== Lung metabolite changes in obese db/db female mice one day after acute ozone exposure (GC-MS) ==

Obese, diabetic db/db mice, which lack the leptin receptor, breathed 2 ppm ozone or room air for three hours and were killed a day later. Lungs were perfused free of blood before GC-MS profiling. Ozone is an oxidant pollutant that injures the airway epithelium, and obesity is known to exaggerate the lung's response to it.

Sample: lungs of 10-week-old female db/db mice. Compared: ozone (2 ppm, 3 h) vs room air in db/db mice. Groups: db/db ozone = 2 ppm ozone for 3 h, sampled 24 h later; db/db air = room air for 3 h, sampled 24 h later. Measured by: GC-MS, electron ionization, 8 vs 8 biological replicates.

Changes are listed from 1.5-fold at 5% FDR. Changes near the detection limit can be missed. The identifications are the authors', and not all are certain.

Of 107 compounds compared, 4 were higher and 1 lower in “db/db ozone” than in “db/db air”.

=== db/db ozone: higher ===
Hypotaurine: 2x; Putrescine: 1.7x; Orotic acid: 1.6x; Benzoic acid: 1.5x.

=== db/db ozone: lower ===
Xylonic acid: 1.6x.

Hypotaurine, an antioxidant precursor of taurine, and the polyamine putrescine are both higher after ozone.